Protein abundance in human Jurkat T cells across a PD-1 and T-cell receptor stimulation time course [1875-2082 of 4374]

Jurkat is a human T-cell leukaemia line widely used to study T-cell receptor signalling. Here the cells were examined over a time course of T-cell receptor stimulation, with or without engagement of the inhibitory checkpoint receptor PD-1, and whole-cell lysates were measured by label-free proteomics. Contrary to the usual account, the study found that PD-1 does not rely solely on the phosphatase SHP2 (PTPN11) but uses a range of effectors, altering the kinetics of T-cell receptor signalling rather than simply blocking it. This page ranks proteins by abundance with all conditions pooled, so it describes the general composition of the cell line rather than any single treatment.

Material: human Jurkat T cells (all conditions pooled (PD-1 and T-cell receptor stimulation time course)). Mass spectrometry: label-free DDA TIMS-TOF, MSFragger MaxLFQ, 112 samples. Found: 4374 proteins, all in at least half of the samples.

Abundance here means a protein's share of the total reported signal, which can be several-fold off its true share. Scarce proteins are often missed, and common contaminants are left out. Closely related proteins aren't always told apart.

* HGS – Hepatocyte growth factor-regulated tyrosine kinase substrate	0.012%
* HAUS1 – HAUS augmin-like complex subunit 1	0.012%
* PAFAH1B1 – Platelet-activating factor acetylhydrolase IB subunit beta	0.012%
* COX20 – Cytochrome c oxidase assembly protein COX20, mitochondrial	0.012%
* GNG5 – Guanine nucleotide-binding protein G(I)/G(S)/G(O) subunit gamma-5	0.012%
* LYAR – Cell growth-regulating nucleolar protein	0.012%
* VPS18 – Vacuolar protein sorting-associated protein 18 homolog	0.012%, seen in 104 of 112
* HS2ST1 – Heparan sulfate 2-O-sulfotransferase 1	0.012%
* CHCHD6 – MICOS complex subunit MIC25	0.012%
* OGFOD1 – Prolyl 3-hydroxylase OGFOD1	0.012%
* TSFM – Elongation factor Ts, mitochondrial	0.012%
* CUL4B – Cullin-4B	0.012%
* GRAP2 – GRB2-related adapter protein 2	0.012%
* CHURC1 – Protein Churchill	0.012%, seen in 110 of 112
* UBE4B – Ubiquitin conjugation factor E4 B	0.012%
* HMGN2 – Non-histone chromosomal protein HMG-17	0.012%
* LSM12 – Protein LSM12	0.012%
* PPP4C – Serine/threonine-protein phosphatase 4 catalytic subunit	0.012%
* UBAP2 – Ubiquitin-associated protein 2	0.012%
* PUM3 – Pumilio homolog 3	0.012%
* FNTB – Protein farnesyltransferase subunit beta	0.012%, seen in 103 of 112
* DDX50 – ATP-dependent RNA helicase DDX50	0.012%
* MTX2 – Metaxin-2	0.012%
* CGGBP1 – CGG triplet repeat-binding protein 1	0.012%
* DNAJC13 – DnaJ homolog subfamily C member 13	0.012%
* UNK – RING finger protein unkempt homolog	0.012%, seen in 101 of 112
* GBE1 – 1,4-alpha-glucan-branching enzyme	0.012%
* POLR2I – DNA-directed RNA polymerase II subunit RPB9	0.012%
* PRRC2C – Protein PRRC2C	0.012%
* CDK5RAP2 – CDK5 regulatory subunit-associated protein 2	0.012%, seen in 102 of 112
* TRMT6 – tRNA (adenine(58)-N(1))-methyltransferase non-catalytic subunit TRM6	0.012%
* PPIL1 – Peptidyl-prolyl cis-trans isomerase-like 1	0.012%
* WDR36 – WD repeat-containing protein 36	0.012%
* POLR2G – DNA-directed RNA polymerase II subunit RPB7	0.012%
* CCNT1 – Cyclin-T1	0.012%, seen in 111 of 112
* NDUFS8 – NADH dehydrogenase [ubiquinone] iron-sulfur protein 8, mitochondrial	0.012%
* SEC31A – Protein transport protein Sec31A	0.012%
* GTF3C1 – General transcription factor 3C polypeptide 1	0.012%
* RRP9 – U3 small nucleolar RNA-interacting protein 2	0.012%
* ECHDC1 – Ethylmalonyl-CoA decarboxylase	0.012%, seen in 100 of 112
* CTDP1 – RNA polymerase II subunit A C-terminal domain phosphatase	0.012%, seen in 106 of 112
* UNC45A – Protein unc-45 homolog A	0.012%
* AMPD2 – AMP deaminase 2	0.012%
* NUDT3 – Diphosphoinositol polyphosphate phosphohydrolase 1	0.012%, seen in 111 of 112
* UQCRQ – Cytochrome b-c1 complex subunit 8	0.012%
* SPCS2 – Signal peptidase complex subunit 2	0.012%, seen in 110 of 112
* EEF1E1 – Eukaryotic translation elongation factor 1 epsilon-1	0.012%
* WDR75 – WD repeat-containing protein 75	0.012%, seen in 108 of 112
* RRP7A – Ribosomal RNA-processing protein 7 homolog A	0.012%
* SNX27 – Sorting nexin-27	0.012%, seen in 109 of 112
* FAM136A – Protein FAM136A	0.012%
* EIF2A – Eukaryotic translation initiation factor 2A	0.012%
* SLTM – SAFB-like transcription modulator	0.012%
* MRPL19 – Large ribosomal subunit protein bL19m	0.012%, seen in 110 of 112
* GIT2 – ARF GTPase-activating protein GIT2	0.012%
* AASDHPPT – L-aminoadipate-semialdehyde dehydrogenase-phosphopantetheinyl transferase	0.012%
* VPS4B – Vacuolar protein sorting-associated protein 4B	0.012%
* GNE – Bifunctional UDP-N-acetylglucosamine 2-epimerase/N-acetylmannosamine kinase	0.012%
* ALDH3A2 – Aldehyde dehydrogenase family 3 member A2	0.012%, seen in 103 of 112
* GNPDA1 – Glucosamine-6-phosphate deaminase 1	0.012%
* CAPNS1 – Calpain small subunit 1	0.012%
* MSI2 – RNA-binding protein Musashi homolog 2	0.012%
* CORO7 – Coronin-7	0.012%
* NCAPD3 – Condensin-2 complex subunit D3	0.012%, seen in 110 of 112
* CYFIP2 – Cytoplasmic FMR1-interacting protein 2	0.012%
* USP9X – Ubiquitin carboxyl-terminal hydrolase 9X	0.012%
* PPID – Peptidyl-prolyl cis-trans isomerase D	0.012%
* ATAD2B – ATPase family AAA domain-containing protein 2B	0.012%, seen in 77 of 112
* ACBD3 – Golgi resident protein GCP60	0.012%
* CC2D1B – Coiled-coil and C2 domain-containing protein 1B	0.012%, seen in 90 of 112
* ABCC1 – Multidrug resistance-associated protein 1	0.012%
* SRSF5 – Serine/arginine-rich splicing factor 5	0.012%
* HMBS – Porphobilinogen deaminase	0.012%
* TIMM9 – Mitochondrial import inner membrane translocase subunit Tim9	0.012%
* QDPR – Dihydropteridine reductase	0.012%
* WASHC4 – WASH complex subunit 4	0.012%
* ATP5MJ – ATP synthase F(0) complex subunit j, mitochondrial	0.012%, seen in 99 of 112
* H3C15 – Histone H3.2	0.012%, seen in 106 of 112
* RPS6KA1 – Ribosomal protein S6 kinase alpha-1	0.012%
* CD99 – CD99 antigen	0.012%, seen in 111 of 112
* GATAD2A – Transcriptional repressor p66-alpha	0.012%
* TIPIN – TIMELESS-interacting protein	0.012%
* FAF1 – FAS-associated factor 1	0.012%
* SEL1L – Protein sel-1 homolog 1	0.012%, seen in 94 of 112
* MRPS18B – Small ribosomal subunit protein mS40	0.012%
* SDHB – Succinate dehydrogenase [ubiquinone] iron-sulfur subunit, mitochondrial	0.012%
* ALG1 – Chitobiosyldiphosphodolichol beta-mannosyltransferase	0.012%
* SMAD2 – Mothers against decapentaplegic homolog 2	0.012%
* RPS6KB1 – Ribosomal protein S6 kinase beta-1	0.012%
* GNAI3 – Guanine nucleotide-binding protein G(i) subunit alpha-3	0.012%, seen in 110 of 112
* DGKA – Diacylglycerol kinase alpha	0.012%
* SDCBP – Syntenin-1	0.012%, seen in 110 of 112
* VPS26B – Vacuolar protein sorting-associated protein 26B	0.012%
* BICD1 – Protein bicaudal D homolog 1	0.012%, seen in 110 of 112
* MNAT1 – CDK-activating kinase assembly factor MAT1	0.012%
* ILVBL – 2-hydroxyacyl-CoA lyase 2	0.012%
* BRAT1 – Integrator complex assembly factor BRAT1	0.012%
* HMGN5 – High mobility group nucleosome-binding domain-containing protein 5	0.012%
* PITPNA – Phosphatidylinositol transfer protein alpha isoform	0.012%
* DCAF7 – DDB1- and CUL4-associated factor 7	0.012%
* TIMM8B – Mitochondrial import inner membrane translocase subunit Tim8 B	0.012%, seen in 110 of 112
* PTPN2 – Tyrosine-protein phosphatase non-receptor type 2	0.012%
* AP1G1 – AP-1 complex subunit gamma-1	0.012%
* GOLGA3 – Golgin subfamily A member 3	0.012%
* HK1 – Hexokinase-1	0.012%
* RIDA – 2-iminobutanoate/2-iminopropanoate deaminase	0.012%, seen in 111 of 112
* TRMT10C – tRNA methyltransferase 10 homolog C	0.012%
* DBR1 – Lariat debranching enzyme	0.012%
* SUZ12 – Polycomb protein SUZ12	0.012%
* PPP1R2 – Protein phosphatase inhibitor 2	0.012%
* MPP1 – 55 kDa erythrocyte membrane protein	0.012%
* NDUFB7 – NADH dehydrogenase [ubiquinone] 1 beta subcomplex subunit 7	0.012%, seen in 109 of 112
* RAB18 – Ras-related protein Rab-18	0.012%
* SMNDC1 – Survival of motor neuron-related-splicing factor 30	0.012%
* RABEP1 – Rab GTPase-binding effector protein 1	0.012%
* GABARAPL2 – Gamma-aminobutyric acid receptor-associated protein-like 2	0.012%
* NT5C2 – Cytosolic purine 5'-nucleotidase	0.012%
* DHX36 – ATP-dependent DNA/RNA helicase DHX36	0.012%
* RAB8B – Ras-related protein Rab-8B	0.012%
* GSN – Gelsolin	0.012%
* TMA16 – Translation machinery-associated protein 16	0.012%
* POLR2F – DNA-directed RNA polymerases I, II, and III subunit RPABC2	0.012%, seen in 94 of 112
* MTX1 – Metaxin-1	0.012%
* WBP2 – WW domain-binding protein 2	0.012%, seen in 106 of 112
* GGA1 – ADP-ribosylation factor-binding protein GGA1	0.012%, seen in 99 of 112
* SBDS – Ribosome maturation protein SBDS	0.012%, seen in 111 of 112
* PPAN – Suppressor of SWI4 1 homolog	0.012%
* HEBP2 – Heme-binding protein 2	0.012%
* ENPP4 – Bis(5'-adenosyl)-triphosphatase ENPP4	0.012%, seen in 97 of 112
* PARVG – Gamma-parvin	0.012%, seen in 109 of 112
* THOC5 – THO complex subunit 5	0.011%
* PDLIM1 – PDZ and LIM domain protein 1	0.011%
* SUGP1 – SURP and G-patch domain-containing protein 1	0.011%
* ATP6V1D – V-type proton ATPase subunit D	0.011%
* NCAPH – Condensin complex subunit 2	0.011%
* SQOR – Sulfide:quinone oxidoreductase, mitochondrial	0.011%
* COPS8 – COP9 signalosome complex subunit 8	0.011%, seen in 110 of 112
* RRP1 – Ribosomal RNA processing protein 1 homolog A	0.011%, seen in 110 of 112
* NUBP1 – Cytosolic Fe-S cluster assembly factor NUBP1	0.011%
* SCAMP3 – Secretory carrier-associated membrane protein 3	0.011%
* CSTF2T – Cleavage stimulation factor subunit 2 tau variant	0.011%, seen in 108 of 112
* LIMS1 – LIM and senescent cell antigen-like-containing domain protein 1	0.011%
* SUCLG2 – Succinate--CoA ligase [GDP-forming] subunit beta, mitochondrial	0.011%, seen in 110 of 112
* APEH – Acylamino-acid-releasing enzyme	0.011%
* NMD3 – 60S ribosomal export protein NMD3	0.011%
* NIF3L1 – NIF3-like protein 1	0.011%
* NUP85 – Nuclear pore complex protein Nup85	0.011%
* SAE1 – SUMO-activating enzyme subunit 1	0.011%
* TSNAX – Translin-associated protein X	0.011%
* ROCK1 – Rho-associated protein kinase 1	0.011%
* KLC2 – Kinesin light chain 2	0.011%
* STXBP1 – Syntaxin-binding protein 1	0.011%
* TXLNG – Gamma-taxilin	0.011%
* PPP1CC – Serine/threonine-protein phosphatase PP1-gamma catalytic subunit	0.011%
* CCDC25 – Coiled-coil domain-containing protein 25	0.011%
* BABAM2 – BRISC and BRCA1-A complex member 2	0.011%
* PRKCB – Protein kinase C beta type	0.011%
* ATXN2 – Ataxin-2	0.011%, seen in 111 of 112
* ASF1B – Histone chaperone ASF1B	0.011%, seen in 104 of 112
* MPI – Mannose-6-phosphate isomerase	0.011%
* UNC13D – Protein unc-13 homolog D	0.011%
* EFEMP1 – EGF-containing fibulin-like extracellular matrix protein 1	0.011%, seen in 87 of 112
* STXBP3 – Syntaxin-binding protein 3	0.011%
* NDUFB4 – NADH dehydrogenase [ubiquinone] 1 beta subcomplex subunit 4	0.011%, seen in 110 of 112
* PTCD1 – Pentatricopeptide repeat-containing protein 1, mitochondrial	0.011%, seen in 91 of 112
* GORASP2 – Golgi reassembly-stacking protein 2	0.011%
* PYCR1 – Pyrroline-5-carboxylate reductase 1, mitochondrial	0.011%
* HK2 – Hexokinase-2	0.011%
* UBE2A – Ubiquitin-conjugating enzyme E2 A	0.011%, seen in 110 of 112
* RBM7 – RNA-binding protein 7	0.011%
* PALM2AKAP2 – PALM2-AKAP2 fusion protein	0.011%
* GMFB – Glia maturation factor beta	0.011%, seen in 69 of 112
* NIPSNAP2 – Protein NipSnap homolog 2	0.011%
* FKBP2 – Peptidyl-prolyl cis-trans isomerase FKBP2	0.011%
* ZNF622 – Cytoplasmic 60S subunit biogenesis factor ZNF622	0.011%
* RNF2 – E3 ubiquitin-protein ligase RING2	0.011%
* STT3A – Dolichyl-diphosphooligosaccharide--protein glycosyltransferase subunit STT3A	0.011%
* TATDN1 – Deoxyribonuclease TATDN1	0.011%
* SH3GL1 – Endophilin-A2	0.011%, seen in 109 of 112
* YRDC – Threonylcarbamoyl-AMP synthase	0.011%, seen in 109 of 112
* IFI30 – Gamma-interferon-inducible lysosomal thiol reductase	0.011%, seen in 110 of 112
* RCN2 – Reticulocalbin-2	0.011%
* SARS2 – Serine--tRNA ligase, mitochondrial	0.011%
* RTF1 – RNA polymerase-associated protein RTF1 homolog	0.011%
* DAP3 – Small ribosomal subunit protein mS29	0.011%, seen in 111 of 112
* COQ8B – Atypical kinase COQ8B, mitochondrial	0.011%, seen in 56 of 112
* FAM91A1 – Protein FAM91A1	0.011%, seen in 110 of 112
* PUM2 – Pumilio homolog 2	0.011%
* CLIP2 – CAP-Gly domain-containing linker protein 2	0.011%, seen in 70 of 112
* P4HA1 – Prolyl 4-hydroxylase subunit alpha-1	0.011%, seen in 109 of 112
* AGO2 – Protein argonaute-2	0.011%
* EXOSC9 – Exosome complex component RRP45	0.011%, seen in 110 of 112
* GMPR2 – GMP reductase 2	0.011%
* PIK3C3 – Phosphatidylinositol 3-kinase catalytic subunit type 3	0.011%, seen in 105 of 112
* CRNKL1 – Crooked neck-like protein 1	0.011%
* ITGB2 – Integrin beta-2	0.011%
* NMI – N-myc-interactor	0.011%, seen in 106 of 112
* TBCE – Tubulin-specific chaperone E	0.011%
* RAB8A – Ras-related protein Rab-8A	0.011%
* GIT1 – ARF GTPase-activating protein GIT1	0.011%
* GOLGA4 – Golgin subfamily A member 4	0.011%, seen in 109 of 112
* PPP1R18 – Phostensin	0.011%, seen in 111 of 112
* MOV10 – Helicase MOV-10	0.011%
* PPP4R3A – Serine/threonine-protein phosphatase 4 regulatory subunit 3A	0.011%
* MAPK3 – Mitogen-activated protein kinase 3	0.011%
* PNPT1 – Polyribonucleotide nucleotidyltransferase 1, mitochondrial	0.011%
* DRAP1 – Dr1-associated corepressor	0.011%
* ATP6V1H – V-type proton ATPase subunit H	0.011%